**ABCG2, Broad substrate specificity ATP-binding cassette transporter ABCG2 in Bos taurus**

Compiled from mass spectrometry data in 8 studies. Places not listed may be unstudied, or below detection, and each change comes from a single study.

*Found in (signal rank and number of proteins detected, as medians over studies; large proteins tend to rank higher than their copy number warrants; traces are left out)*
* milk somatic cells [#24 of 1500 (1 study)]
* sour cream (microbial community with Bos taurus) [#17 of 400 (1 study)]
* milk (Bos mutus with Bos taurus) [#42 of 410 (1 study)]
* Brie cheese (microbial community with Bos taurus) [#78 of 1400 (1 study)]
* cottage cheese (microbial community with Bos taurus) [#64 of 700 (1 study)]
* milk [#58 of 400 (3 studies, 34 to 65)]
* yogurt (microbial community with Bos taurus) [#110 of 580 (1 study)]
* kefir (microbial community with Bos taurus) [#150 of 390 (1 study)]
* sperm [#1400 of 2500 (1 study)]

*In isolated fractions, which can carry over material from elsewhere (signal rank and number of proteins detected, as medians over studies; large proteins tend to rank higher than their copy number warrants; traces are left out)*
* milk, extracellular vesicles [#16 of 500 (2 studies, 14 to 19)]
* infant formula, extracellular vesicles [#37 of 480 (1 study)]
* seminal plasma, extracellular vesicles [#110 of 1800 (1 study)]